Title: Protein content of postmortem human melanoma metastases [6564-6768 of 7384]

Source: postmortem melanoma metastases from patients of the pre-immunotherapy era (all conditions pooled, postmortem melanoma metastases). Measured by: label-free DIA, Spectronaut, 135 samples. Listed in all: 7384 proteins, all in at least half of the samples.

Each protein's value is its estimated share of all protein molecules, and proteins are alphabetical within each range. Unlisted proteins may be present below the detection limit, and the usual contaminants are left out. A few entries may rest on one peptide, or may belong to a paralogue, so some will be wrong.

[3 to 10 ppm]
* ABCA2 – ATP-binding cassette sub-family A member 2
* ABLIM3 – Actin-binding LIM protein 3
* ACOT11 – Acyl-coenzyme A thioesterase 11
* ACOX2 – Peroxisomal acyl-coenzyme A oxidase 2
* ACTA1 – Actin, alpha skeletal muscle
* AFTPH – Aftiphilin
* AKAP11 – A-kinase anchor protein 11
* AP4S1 – AP-4 complex subunit sigma-1
* AP5Z1 – AP-5 complex subunit zeta-1
* ARL6 – ADP-ribosylation factor-like protein 6
* ARNT – Aryl hydrocarbon receptor nuclear translocator
* ARSD – Arylsulfatase D
* ATAD2 – ATPase family AAA domain-containing protein 2
* ATG2B – Autophagy-related protein 2 homolog B
* ATP8A1 – Phospholipid-transporting ATPase IA
* ATP9A – Probable phospholipid-transporting ATPase IIA
* B3GALT6 – Beta-1,3-galactosyltransferase 6
* B4GALT3 – Beta-1,4-galactosyltransferase 3
* B4GALT7 – Beta-1,4-galactosyltransferase 7
* BAZ2A – Bromodomain adjacent to zinc finger domain protein 2A
* BIN3 – Bridging integrator 3
* BORCS8 – BLOC-1-related complex subunit 8
* CAAP1 – Caspase activity and apoptosis inhibitor 1
* CAMK2A – Calcium/calmodulin-dependent protein kinase type II subunit alpha
* CASP10 – Caspase-10
* CCL14 – C-C motif chemokine 14
* CCM2 – Cerebral cavernous malformations 2 protein
* CD34 – Hematopoietic progenitor cell antigen CD34
* CDH19 – Cadherin-19
* CDK13 – Cyclin-dependent kinase 13
* CEP112 – Centrosomal protein of 112 kDa
* CEP43 – Centrosomal protein 43
* CHPT1 – Cholinephosphotransferase 1
* CHURC1 – Protein Churchill
* COL21A1 – Collagen alpha-1(XXI) chain
* COQ8B – Atypical kinase COQ8B, mitochondrial
* CPTP – Ceramide-1-phosphate transfer protein
* CRISP3 – Cysteine-rich secretory protein 3
* DEGS1 – Sphingolipid delta(4)-desaturase DES1
* DNASE1L1 – Deoxyribonuclease-1-like 1
* DNMT3A – DNA (cytosine-5)-methyltransferase 3A
* DNTTIP1 – Deoxynucleotidyltransferase terminal-interacting protein 1
* DPH2 – 2-(3-amino-3-carboxypropyl)histidine synthase subunit 2
* DPP4 – Dipeptidyl peptidase 4
* EHMT2 – Histone-lysine N-methyltransferase EHMT2
* ELF1 – ETS-related transcription factor Elf-1
* EPS8L2 – Epidermal growth factor receptor kinase substrate 8-like protein 2
* ERAL1 – GTPase Era, mitochondrial
* ERBB3 – Receptor tyrosine-protein kinase erbB-3
* ETV6 – Transcription factor ETV6
* FBXW11 – F-box/WD repeat-containing protein 11
* FBXW2 – F-box/WD repeat-containing protein 2
* FLCN – Folliculin
* FRYL – Protein furry homolog-like
* GAS2L3 – GAS2-like protein 3
* GCFC2 – Intron Large complex component GCFC2
* GIGYF1 – GRB10-interacting GYF protein 1
* GMIP – GEM-interacting protein
* GNPTAB – N-acetylglucosamine-1-phosphotransferase subunits alpha/beta
* GPATCH11 – G patch domain-containing protein 11
* GPN3 – GPN-loop GTPase 3
* GTPBP10 – GTP-binding protein 10
* GUCY1B1 – Guanylate cyclase soluble subunit beta-1
* HABP4 – Intracellular hyaluronan-binding protein 4
* HACL1 – 2-hydroxyacyl-CoA lyase 1
* HAUS1 – HAUS augmin-like complex subunit 1
* HEATR3 – HEAT repeat-containing protein 3
* HERC2 – E3 ubiquitin-protein ligase HERC2
* HLA-DMA – HLA class II histocompatibility antigen, DM alpha chain
* HLA-E – HLA class I histocompatibility antigen, alpha chain E
* HMCES – Abasic site processing protein HMCES
* HPS4 – BLOC-3 complex member HPS4
* HPS6 – BLOC-2 complex member HPS6
* HSD11B1 – 11-beta-hydroxysteroid dehydrogenase 1
* HSPB7 – Heat shock protein beta-7
* IFT81 – Intraflagellar transport protein 81 homolog
* IGFBP5 – Insulin-like growth factor-binding protein 5
* INPP5A – Inositol polyphosphate-5-phosphatase A
* INPP5B – Type II inositol 1,4,5-trisphosphate 5-phosphatase
* ISG20L2 – Interferon-stimulated 20 kDa exonuclease-like 2
* KANK1 – KN motif and ankyrin repeat domain-containing protein 1
* KATNB1 – Katanin p80 WD40 repeat-containing subunit B1
* KDM1B – Lysine-specific histone demethylase 2
* KHDC4 – KH homology domain-containing protein 4
* KIF2C – Kinesin-like protein KIF2C
* KLHDC4 – Kelch domain-containing protein 4
* LENG8 – Leukocyte receptor cluster member 8
* LIG4 – DNA ligase 4
* LPIN1 – Phosphatidate phosphatase LPIN1
* LRRC41 – Leucine-rich repeat-containing protein 41
* LZTR1 – Leucine-zipper-like transcriptional regulator 1
* MAGEB1 – Melanoma-associated antigen B1
* MAP3K3 – Mitogen-activated protein kinase kinase kinase 3
* MAT1A – S-adenosylmethionine synthase isoform type-1
* MED23 – Mediator of RNA polymerase II transcription subunit 23
* MED27 – Mediator of RNA polymerase II transcription subunit 27
* MED29 – Mediator of RNA polymerase II transcription subunit 29
* MED8 – Mediator of RNA polymerase II transcription subunit 8
* MED9 – Mediator of RNA polymerase II transcription subunit 9
* MEF2A – Myocyte-specific enhancer factor 2A
* MFSD12 – Major facilitator superfamily domain-containing protein 12
* MFSD5 – Molybdate-anion transporter
* MFSD6 – Major facilitator superfamily domain-containing protein 6
* MGAT5 – Alpha-1,6-mannosylglycoprotein 6-beta-N-acetylglucosaminyltransferase A
* MIF4GD – MIF4G domain-containing protein
* MPPED2 – Metallophosphoesterase MPPED2
* MRPL51 – Large ribosomal subunit protein mL51
* MSRB3 – Methionine-R-sulfoxide reductase B3
* MST1 – Hepatocyte growth factor-like protein
* MYL4 – Myosin light chain 4
* MYOM1 – Myomesin-1
* NCAPG2 – Condensin-2 complex subunit G2
* NCOA2 – Nuclear receptor coactivator 2
* NEDD1 – Protein NEDD1
* NEO1 – Neogenin
* NFATC3 – Nuclear factor of activated T-cells, cytoplasmic 3
* NFYA – Nuclear transcription factor Y subunit alpha
* NMT2 – Glycylpeptide N-tetradecanoyltransferase 2
* NOP53 – Ribosome biogenesis protein NOP53
* NOVA2 – RNA-binding protein Nova-2
* NRBF2 – Nuclear receptor-binding factor 2
* NSD2 – Histone-lysine N-methyltransferase NSD2
* NTHL1 – Endonuclease III-like protein 1
* NUDT14 – Uridine diphosphate glucose pyrophosphatase NUDT14
* NVL – Nuclear valosin-containing protein-like
* OMA1 – Metalloendopeptidase OMA1, mitochondrial
* ORC4 – Origin recognition complex subunit 4
* PAFAH2 – Platelet-activating factor acetylhydrolase 2, cytoplasmic
* PALS1 – Protein PALS1
* PBX2 – Pre-B-cell leukemia transcription factor 2
* PCTP – Phosphatidylcholine transfer protein
* PEDS1 – Plasmanylethanolamine desaturase 1
* PEX1 – Peroxisomal ATPase PEX1
* PEX3 – Peroxisomal biogenesis factor 3
* PIKFYVE – 1-phosphatidylinositol 3-phosphate 5-kinase
* PKD2 – Polycystin-2
* PLEKHM2 – Pleckstrin homology domain-containing family M member 2
* PLSCR3 – Phospholipid scramblase 3
* PMF1 – Polyamine-modulated factor 1
* POLR2M – DNA-directed RNA polymerase II subunit GRINL1A
* PPCDC – Phosphopantothenoylcysteine decarboxylase
* PRKCE – Protein kinase C epsilon type
* PRMT7 – Protein arginine N-methyltransferase 7
* PRORP – Mitochondrial ribonuclease P catalytic subunit
* RAB3IL1 – Guanine nucleotide exchange factor for Rab-3A
* RAD9A – Cell cycle checkpoint control protein RAD9A
* RALBP1 – RalA-binding protein 1
* RALGAPA2 – Ral GTPase-activating protein subunit alpha-2
* RAPGEF1 – Rap guanine nucleotide exchange factor 1
* RBM15B – Putative RNA-binding protein 15B
* RBM4B – RNA-binding protein 4B
* RBM6 – RNA-binding protein 6
* RCBTB2 – RCC1 and BTB domain-containing protein 2
* RECK – Reversion-inducing cysteine-rich protein with Kazal motifs
* RFX3 – Transcription factor RFX3
* RGN – Regucalcin
* RGS19 – Regulator of G-protein signaling 19
* RIC8B – Chaperone Ric-8B
* RIOK2 – Serine/threonine-protein kinase RIO2
* RPS19BP1 – Active regulator of SIRT1
* RTKN – Rhotekin
* SASH3 – SAM and SH3 domain-containing protein 3
* SIDT2 – SID1 transmembrane family member 2
* SLC38A2 – Sodium-coupled neutral amino acid symporter 2
* SMARCAD1 – SWI/SNF-related matrix-associated actin-dependent regulator of chromatin subfamily A containing DEAD/H box 1
* SMG7 – Nonsense-mediated mRNA decay factor SMG7
* SMIM13 – Small integral membrane protein 13
* SNIP1 – Smad nuclear-interacting protein 1
* SRGN – Serglycin
* SRPX2 – Sushi repeat-containing protein SRPX2
* SSNA1 – Microtubule nucleation factor SSNA1
* STAMBPL1 – AMSH-like protease
* STX2 – Syntaxin-2
* STXBP4 – Syntaxin-binding protein 4
* SUPT7L – STAGA complex 65 subunit gamma
* SUZ12 – Polycomb protein SUZ12
* SYDE1 – Rho GTPase-activating protein SYDE1
* TCP11L1 – T-complex protein 11-like protein 1
* TECPR2 – Tectonin beta-propeller repeat-containing protein 2
* TGFB1 – Transforming growth factor beta-1 proprotein
* TNRC6B – Trinucleotide repeat-containing gene 6B protein
* TOP3B – DNA topoisomerase 3-beta-1
* TPBG – Trophoblast glycoprotein
* TPPP – Tubulin polymerization-promoting protein
* TPX2 – Targeting protein for Xklp2
* TRAPPC14 – Trafficking protein particle complex subunit 14
* TREX1 – Three-prime repair exonuclease 1
* TRIO – Triple functional domain protein
* TRRAP – Transformation/transcription domain-associated protein
* TTC5 – Tetratricopeptide repeat protein 5
* TTC7B – Tetratricopeptide repeat protein 7B
* TTL – Tubulin--tyrosine ligase
* UBAP1 – Ubiquitin-associated protein 1
* UBE2C – Ubiquitin-conjugating enzyme E2 C
* UBL3 – Ubiquitin-like protein 3
* UNC13D – Protein unc-13 homolog D
* UPRT – Uracil phosphoribosyltransferase homolog
* URB1 – Nucleolar pre-ribosomal-associated protein 1
* VRK2 – Serine/threonine-protein kinase VRK2
* WASHC2A – WASH complex subunit 2A
* WDR47 – WD repeat-containing protein 47
* WWC3 – Protein WWC3
* ZCCHC3 – Zinc finger CCHC domain-containing protein 3
* ZNF318 – Zinc finger protein 318
* ZNF346 – Zinc finger protein 346